Mus musculus E3 ubiquitin-protein ligase RNFT1 (Rnft1)

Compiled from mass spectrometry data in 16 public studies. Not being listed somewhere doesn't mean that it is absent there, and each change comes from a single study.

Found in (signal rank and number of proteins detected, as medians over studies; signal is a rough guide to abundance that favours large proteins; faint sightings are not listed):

intestinal epithelial cells	rank 4300 of 7300 (1 study)
MIN6 cells	rank 4800 of 8300 (1 study)
spinal cord stem cell cultures	rank 4800 of 7700 (1 study)
brown adipose tissue	rank 5000 of 7900 (1 study)
visceral adipose tissue	rank 5300 of 8700 (1 study)
subcutaneous adipose tissue	rank 5600 of 8700 (1 study)
colon	rank 5800 of 9400 (2 studies, 5500 to 6100)

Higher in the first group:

8-cell embryo vs 4-cell embryo, in mouse oocytes and preimplantation embryos: quantified only in 8-cell (n=3)
LPS and IL-4 (24 h) vs naive, in CD19+ B cells sorted from lymph nodes of adult C57BL/6 mice: 4.3-fold (n=3)
anti-CD40 + IL-4 (40 h) vs naive, in B cells purified from lymph nodes of adult C57BL/6 mice: 6.7-fold (n=3)
anti-IgM (40 h) vs naive, in B cells purified from lymph nodes of adult C57BL/6 mice: 3.3-fold (n=3)
anti-IgM + anti-CD40 (40 h) vs naive, in B cells purified from lymph nodes of adult C57BL/6 mice: 2.2-fold (n=3)
anti-IgM + anti-CD40 + IL-4 (40 h) vs naive, in B cells purified from lymph nodes of adult C57BL/6 mice: 6.8-fold (n=3)
anti-IgM + IL-4 (40 h) vs naive, in B cells purified from lymph nodes of adult C57BL/6 mice: 5.2-fold (n=3)
Compound 27 Elovl1 inhibitor (7 days) vs vehicle, in membrane fraction of bone marrow cells from INR leukemic mice co-cultured with bone marrow endothelial cells: 1.9-fold (n=3)
CD3/CD28 activation for 24 h vs non-stimulated, empty vector, in primary CD4+ T cells from mice transduced with an empty vector: 1.8-fold (n=4)
CD3/CD28 activation for 48 h vs non-stimulated, empty vector, in primary CD4+ T cells from mice transduced with an empty vector: 2.4-fold (n=4)
wild-type C. rodentium-attached cells (6 dpi) vs uninfected, in EpCAM+ colonic epithelial cells sorted from distal colon of C57BL/6 mice: 1.4-fold (n=3)
wild-type Citrobacter rodentium infection vs uninfected, in intestinal epithelial cells isolated from the colon of mice: 1.4-fold (n=2)
Foxn1 overexpression vs GFP control, both in hypoxia, in cultured mouse keratinocytes co-cultured with dermal fibroblasts: 1.7-fold

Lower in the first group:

day 3 vs day 0 of reprogramming, CYLD-deficient, in mouse embryonic fibroblasts and early iPSC colonies during reprogramming with Yamanaka factors: 1.6-fold (n=3)
CDAHFD vs regular chow, in liver of mice: 1.6-fold (n=6)

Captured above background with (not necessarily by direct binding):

LysoTag (L+) lysosome IP vs control (L-) IP, in lysosome immunoprecipitates from liver of adult mice: 34-fold (n=3)